## Proteome of cultured mouse primary cortical neurons overexpressing myc-tagged SYNJ2BP (1 to 223 of 6034)

Cortical neurons from mice were grown in culture and transduced with a lentivirus expressing myc-tagged SYNJ2BP. SYNJ2BP is an outer mitochondrial membrane protein that helps anchor Pink1 mRNA to mitochondria. Before lysis, the neurons spent two hours in insulin-free medium, with or without compound C, an AMPK inhibitor. This page pools all of these conditions to show the overall protein content of the cultures.

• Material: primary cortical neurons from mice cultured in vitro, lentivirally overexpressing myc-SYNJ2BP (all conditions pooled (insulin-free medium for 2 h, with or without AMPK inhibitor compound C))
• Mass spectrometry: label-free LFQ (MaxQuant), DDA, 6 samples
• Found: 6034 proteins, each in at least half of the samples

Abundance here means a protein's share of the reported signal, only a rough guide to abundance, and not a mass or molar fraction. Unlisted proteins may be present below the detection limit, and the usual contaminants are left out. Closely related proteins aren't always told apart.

1. H2bc4/H2bc18/H2bc9/… – Histone H2B type 1-C/E/G | 1.3%
2. H4c1 – Histone H4 | 1.2%
3. H2ax – Histone H2AX | 1%
4. Actg1 – Actin, cytoplasmic 2 | 1%
5. Tubb2b – Tubulin beta-2B chain | 1%
6. Tuba1a/Tuba3a – Tubulin alpha-1A chain | 1%
7. H3c2 – Histone H3.2 | 0.66%
8. Tubb4b – Tubulin beta-4B chain | 0.63%
9. Tmsb10 – Thymosin beta-10 | 0.48%
10. Eef1a1 – Elongation factor 1-alpha 1 | 0.47%
11. Hspa5 – Endoplasmic reticulum chaperone BiP | 0.47%
12. H1-2 – Histone H1.2 | 0.46%
13. Ppia – Peptidyl-prolyl cis-trans isomerase A | 0.45%
14. H1-5 – Histone H1.5 | 0.44%
15. H1-4 – Histone H1.4 | 0.43%
16. Atp5f1b – ATP synthase F(1) complex catalytic subunit beta, mitochondrial | 0.41%
17. Basp1 – Brain acid soluble protein 1 | 0.41%
18. Hnrnpa1 – Heterogeneous nuclear ribonucleoprotein A1 | 0.37%
19. Dpysl3 – Dihydropyrimidinase-related protein 3 | 0.37%
20. Atp5f1a – ATP synthase F(1) complex subunit alpha, mitochondrial | 0.37%
21. Slc25a4 – ADP/ATP translocase 1 | 0.36%
22. Ywhaz – 14-3-3 protein zeta/delta | 0.35%
23. Dpysl2 – Dihydropyrimidinase-related protein 2 | 0.35%
24. Tubb3 – Tubulin beta-3 chain | 0.34%
25. Cfl1 – Cofilin-1 | 0.34%
26. Prdx2 – Peroxiredoxin-2 | 0.32%
27. Rps27a – Ubiquitin-ribosomal protein eS31 fusion protein | 0.32%
28. Crmp1 – Dihydropyrimidinase-related protein 1 | 0.31%
29. Uchl1 – Ubiquitin carboxyl-terminal hydrolase isozyme L1 | 0.31%
30. H1-1 – Histone H1.1 | 0.3%
31. Hsp90ab1 – Heat shock protein HSP 90-beta | 0.3%
32. Gng2 – Guanine nucleotide-binding protein G(I)/G(S)/G(O) subunit gamma-2 | 0.3%
33. Hnrnpa2b1 – Heterogeneous nuclear ribonucleoproteins A2/B1 | 0.29%
34. Hspa8 – Heat shock cognate 71 kDa protein | 0.29%
35. Marcks – Myristoylated alanine-rich C-kinase substrate | 0.28%
36. Hnrnpa0 – Heterogeneous nuclear ribonucleoprotein A0 | 0.28%
37. Trmt112 – Multifunctional methyltransferase subunit TRM112-like protein | 0.28%
38. Ckb – Creatine kinase B-type | 0.27%
39. Tubb5 – Tubulin beta-5 chain | 0.27%
40. Mdh2 – Malate dehydrogenase, mitochondrial | 0.27%
41. Ywhae – 14-3-3 protein epsilon | 0.25%
42. Rab6a – Ras-related protein Rab-6A | 0.25%
43. Stmn2 – Stathmin-2 | 0.24%
44. Vdac1 – Non-selective voltage-gated ion channel VDAC1 | 0.24%
45. Ncam1 – Neural cell adhesion molecule 1 | 0.24%
46. Stmn1 – Stathmin | 0.24%
47. Slc25a3 – Solute carrier family 25 member 3 | 0.23%
48. Hnrnpa3 – Heterogeneous nuclear ribonucleoprotein A3 | 0.22%
49. Canx – Calnexin | 0.22%
50. Gnao1 – Guanine nucleotide-binding protein G(o) subunit alpha | 0.22%
51. Hnrnpab – Heterogeneous nuclear ribonucleoprotein A/B | 0.22%
52. Atp1b1 – Sodium/potassium-transporting ATPase subunit beta-1 | 0.21%
53. Matr3 – Matrin-3 | 0.21%
54. Hnrnpu – Heterogeneous nuclear ribonucleoprotein U | 0.21%
55. Hnrnpd – Heterogeneous nuclear ribonucleoprotein D0 | 0.2%
56. Npm1 – Nucleophosmin | 0.2%
57. Gnb4 – Guanine nucleotide-binding protein subunit beta-4 | 0.2%
58. Gap43 – Neuromodulin | 0.2%
59. Gapdh – Glyceraldehyde-3-phosphate dehydrogenase | 0.2%
60. Marcksl1 – MARCKS-related protein | 0.19%
61. Calm3/Calm2/Calm1 – Calmodulin-3 | 0.19%
62. Mapt – Microtubule-associated protein tau | 0.19%
63. Nme2 – Nucleoside diphosphate kinase B | 0.19%
64. Hspe1 – 10 kDa heat shock protein, mitochondrial | 0.18%
65. Hspd1 – 60 kDa heat shock protein, mitochondrial | 0.18%
66. Mif – Macrophage migration inhibitory factor | 0.18%
67. Dpysl5 – Dihydropyrimidinase-related protein 5 | 0.18%
68. Ntrk3 – NT-3 growth factor receptor | 0.18%, found in 4 of 6
69. Acat1 – Acetyl-CoA acetyltransferase, mitochondrial | 0.17%
70. Srsf3 – Serine/arginine-rich splicing factor 3 | 0.17%
71. Hspa9 – Stress-70 protein, mitochondrial | 0.17%
72. Map1b – Microtubule-associated protein 1B | 0.17%
73. Hmgn2 – Non-histone chromosomal protein HMG-17 | 0.17%
74. Hnrnpk – Heterogeneous nuclear ribonucleoprotein K | 0.17%
75. Got2 – Aspartate aminotransferase, mitochondrial | 0.17%
76. Cs – Citrate synthase, mitochondrial | 0.17%
77. Atp1a3 – Sodium/potassium-transporting ATPase subunit alpha-3 | 0.17%
78. Hnrnpdl – Heterogeneous nuclear ribonucleoprotein D-like | 0.16%
79. Gpm6a – Neuronal membrane glycoprotein M6-a | 0.16%
80. Rps25 – Small ribosomal subunit protein eS25 | 0.16%
81. Ywhag – 14-3-3 protein gamma | 0.16%
82. Hnrnph1 – Heterogeneous nuclear ribonucleoprotein H | 0.15%
83. Atp5pd – ATP synthase peripheral stalk subunit d, mitochondrial | 0.15%
84. Rtn3 – Reticulon-3 | 0.15%
85. Atp5f1d – ATP synthase F(1) complex subunit delta, mitochondrial | 0.15%
86. Dbn1 – Drebrin | 0.15%
87. Slc25a5 – ADP/ATP translocase 2 | 0.15%
88. Pgrmc1 – Membrane-associated progesterone receptor component 1 | 0.15%
89. Gnb1 – Guanine nucleotide-binding protein G(I)/G(S)/G(T) subunit beta-1 | 0.15%
90. Obscn – Obscurin | 0.15%
91. Vamp2 – Vesicle-associated membrane protein 2 | 0.15%
92. H2az2/H2az1 – Histone H2A.V | 0.15%
93. Banf1 – Barrier-to-autointegration factor | 0.15%
94. Rab1a – Ras-related protein Rab-1A | 0.14%
95. Hsp90b1 – Endoplasmin | 0.14%
96. Phb1 – Prohibitin 1 | 0.14%
97. Rtn4 – Reticulon-4 | 0.14%
98. Rplp2 – Large ribosomal subunit protein P2 | 0.14%
99. Pkm – Pyruvate kinase PKM | 0.14%
100. Erh – Enhancer of rudimentary homolog | 0.14%
101. Gdi2 – Rab GDP dissociation inhibitor beta | 0.14%
102. Sfpq – Splicing factor, proline- and glutamine-rich | 0.14%
103. Atp5po – ATP synthase peripheral stalk subunit OSCP, mitochondrial | 0.14%
104. Macroh2a1 – Core histone macro-H2A.1 | 0.14%
105. Uba1 – Ubiquitin-like modifier-activating enzyme 1 | 0.13%
106. Lmnb1 – Lamin-B1 | 0.13%
107. Calr – Calreticulin | 0.13%
108. Hsd17b10 – 3-hydroxyacyl-CoA dehydrogenase type-2 | 0.13%
109. Aco2 – Aconitate hydratase, mitochondrial | 0.13%
110. Fscn1 – Fascin | 0.13%
111. Ddx5 – Probable ATP-dependent RNA helicase DDX5 | 0.13%
112. Gdi1 – Rab GDP dissociation inhibitor alpha | 0.13%
113. Rpl4 – Large ribosomal subunit protein uL4 | 0.13%
114. Fus – RNA-binding protein FUS | 0.13%
115. Hnrnpl – Heterogeneous nuclear ribonucleoprotein L | 0.13%
116. Pebp1 – Phosphatidylethanolamine-binding protein 1 | 0.13%
117. Pdia3 – Protein disulfide-isomerase A3 | 0.13%
118. Ddx39b – Spliceosome RNA helicase Ddx39b | 0.13%
119. Map1lc3a – Microtubule-associated protein 1 light chain 3 alpha | 0.13%
120. Rac1/Rac2 – Ras-related C3 botulinum toxin substrate 1 | 0.13%
121. Rtn1 – Reticulon-1 | 0.13%
122. Crnkl1 – Crooked neck-like protein 1 | 0.12%
123. Rplp1 – Large ribosomal subunit protein P1 | 0.12%
124. Cox6c – Cytochrome c oxidase subunit 6C | 0.12%
125. Hsp90aa1 – Heat shock protein HSP 90-alpha | 0.12%
126. Cct5 – T-complex protein 1 subunit epsilon | 0.12%
127. Myh10 – Myosin-10 | 0.12%
128. Nono – Non-POU domain-containing octamer-binding protein | 0.12%
129. Arf1/Arf3 – ADP-ribosylation factor 1 | 0.12%
130. Ywhah – 14-3-3 protein eta | 0.12%
131. Idh1 – Isocitrate dehydrogenase [NADP] cytoplasmic | 0.12%
132. Camk2b – Calcium/calmodulin-dependent protein kinase type II subunit beta | 0.12%
133. Eno1 – Alpha-enolase | 0.12%
134. Vdac2 – Non-selective voltage-gated ion channel VDAC2 | 0.12%
135. Fabp5 – Fatty acid-binding protein 5 | 0.12%
136. Mtco2 – Cytochrome c oxidase subunit 2 | 0.12%
137. Dstn – Destrin | 0.12%
138. Gnb2 – Guanine nucleotide-binding protein G(I)/G(S)/G(T) subunit beta-2 | 0.11%
139. Rab11b – Ras-related protein Rab-11B | 0.11%
140. H2bu2/H2bc26 – H2B.U histone 2 | 0.11%
141. Rpl13 – Large ribosomal subunit protein eL13 | 0.11%
142. Vapa – Vesicle-associated membrane protein-associated protein A | 0.11%
143. Phb2 – Prohibitin-2 | 0.11%
144. Vim – Vimentin | 0.11%
145. Npc2 – NPC intracellular cholesterol transporter 2 | 0.11%
146. Eef2 – Elongation factor 2 | 0.11%
147. Ywhab – 14-3-3 protein beta/alpha | 0.11%
148. Sod1 – Superoxide dismutase [Cu-Zn] | 0.11%
149. Dcx – Neuronal migration protein doublecortin | 0.11%
150. Rac3 – Ras-related C3 botulinum toxin substrate 3 | 0.11%
151. Rpl27a – Large ribosomal subunit protein uL15 | 0.11%
152. Pdia6 – Protein disulfide-isomerase A6 | 0.1%
153. Tuba1b – Tubulin alpha-1B chain | 0.1%
154. Macroh2a2 – Core histone macro-H2A.2 | 0.1%
155. Ralgapa1 – Ral GTPase-activating protein subunit alpha-1 | 0.1%
156. Oxct1 – Succinyl-CoA:3-ketoacid coenzyme A transferase 1, mitochondrial | 0.1%
157. Ddx3x/D1Pas1 – ATP-dependent RNA helicase DDX3X | 0.1%
158. Ppib – Peptidyl-prolyl cis-trans isomerase B | 0.1%
159. Hnrnpc – Heterogeneous nuclear ribonucleoproteins C1/C2 | 0.1%
160. Srsf7 – Serine/arginine-rich splicing factor 7 | 0.1%
161. Cltc – Clathrin heavy chain 1 | 0.1%
162. Ywhaq – 14-3-3 protein theta | 0.1%
163. Atp5me – ATP synthase F(0) complex subunit e, mitochondrial | 0.1%
164. Ppp2r1a – Serine/threonine-protein phosphatase 2A 65 kDa regulatory subunit A alpha isoform | 0.1%
165. Rps8 – Small ribosomal subunit protein eS8 | 0.1%
166. Rpl7 – Large ribosomal subunit protein uL30 | 0.1%
167. Idh3a – Isocitrate dehydrogenase [NAD] subunit alpha, mitochondrial | 0.1%
168. Bdh1 – D-beta-hydroxybutyrate dehydrogenase, mitochondrial | 0.099%
169. Rpsa – Small ribosomal subunit protein uS2 | 0.098%
170. Atp5mf – ATP synthase F(0) complex subunit f, mitochondrial | 0.097%
171. Rpl19 – Large ribosomal subunit protein eL19 | 0.097%
172. Atp5f1c – ATP synthase F(1) complex subunit gamma, mitochondrial | 0.097%
173. Atp5if1 – ATPase inhibitor, mitochondrial | 0.096%
174. Stxbp1 – Syntaxin-binding protein 1 | 0.096%
175. Srsf1 – Serine/arginine-rich splicing factor 1 | 0.096%
176. Atp5pb – ATP synthase peripheral stalk subunit b, mitochondrial | 0.095%
177. Rps5 – Small ribosomal subunit protein uS7 | 0.095%
178. Rbmxl1 – RNA binding motif protein, X-linked-like-1 | 0.095%
179. Aldoa – Fructose-bisphosphate aldolase A | 0.095%
180. Eif4a1 – Eukaryotic initiation factor 4A-I | 0.094%
181. Rpl10a – Large ribosomal subunit protein uL1 | 0.094%
182. Txn – Thioredoxin | 0.093%
183. Mtatp8 – ATP synthase F(0) complex subunit 8 | 0.093%
184. Ldha – L-lactate dehydrogenase A chain | 0.093%
185. Cct4 – T-complex protein 1 subunit delta | 0.092%
186. Myef2 – Myelin expression factor 2 | 0.092%
187. Hnrnpul2 – Heterogeneous nuclear ribonucleoprotein U-like protein 2 | 0.092%
188. Rps3a – Small ribosomal subunit protein eS1 | 0.091%
189. Rps6 – Small ribosomal subunit protein eS6 | 0.091%
190. Atp5mk – ATP synthase F(0) complex subunit k, mitochondrial | 0.091%
191. Rps14 – Small ribosomal subunit protein uS11 | 0.09%
192. Rpl23a – Large ribosomal subunit protein uL23 | 0.09%
193. Dhx9 – ATP-dependent RNA helicase A | 0.089%
194. Uqcrc1 – Cytochrome b-c1 complex subunit 1, mitochondrial | 0.088%
195. Dynll1 – Dynein light chain 1, cytoplasmic | 0.088%
196. Hnrnpr – Heterogeneous nuclear ribonucleoprotein Q | 0.088%
197. Uqcrc2 – Cytochrome b-c1 complex subunit 2, mitochondrial | 0.087%
198. Hp1bp3 – Heterochromatin protein 1-binding protein 3 | 0.087%
199. Rps18 – Small ribosomal subunit protein uS13 | 0.087%
200. Atp5pf – ATP synthase peripheral stalk subunit F6, mitochondrial | 0.087%
201. Rplp0 – Large ribosomal subunit protein uL10 | 0.087%
202. Map2 – Microtubule-associated protein 2 | 0.086%
203. Gnaq – Guanine nucleotide-binding protein G(q) subunit alpha | 0.086%
204. Tkt – Transketolase | 0.086%
205. Rps15a – Small ribosomal subunit protein uS8 | 0.086%
206. Macf1 – Microtubule-actin cross-linking factor 1, isoforms 1/2/3/4 | 0.085%
207. Rpl6 – Large ribosomal subunit protein eL6 | 0.085%
208. Rps28 – Small ribosomal subunit protein eS28 | 0.084%
209. Pgk1 – Phosphoglycerate kinase 1 | 0.084%
210. Myc-SYNJ2BP(rat) | 0.084%
211. Rps3 – Small ribosomal subunit protein uS3 | 0.083%
212. Rack1 – Small ribosomal subunit protein RACK1 | 0.082%
213. Cox4i1 – Cytochrome c oxidase subunit 4 isoform 1, mitochondrial | 0.082%
214. Rps4x – Small ribosomal subunit protein eS4 | 0.082%
215. Supt16h – FACT complex subunit SPT16 | 0.082%
216. Hnrnpm – Heterogeneous nuclear ribonucleoprotein M | 0.082%
217. Lmf1 – Lipase maturation factor 1 | 0.082%
218. Arhgdia – Rho GDP-dissociation inhibitor 1 | 0.081%
219. Sptan1 – Spectrin alpha chain, non-erythrocytic 1 | 0.081%
220. Elavl4 – ELAV-like protein 4 | 0.081%
221. Tufm – Elongation factor Tu, mitochondrial | 0.081%
222. Lrrc59 – Leucine-rich repeat-containing protein 59 | 0.081%
223. Dlst – Dihydrolipoyllysine-residue succinyltransferase component of 2-oxoglutarate dehydrogenase complex, mitochondrial | 0.08%

Besides histones, actin and tubulins, the most abundant proteins include neuron-enriched ones such as Basp1, Stmn2, Uchl1, Ncam1, beta-III tubulin (Tubb3) and the collapsin response mediator family (Dpysl2, Dpysl3, Crmp1). These mark young, growing neurons in culture. SYNJ2BP itself comes partly from the transgene, so its level does not reflect the endogenous protein.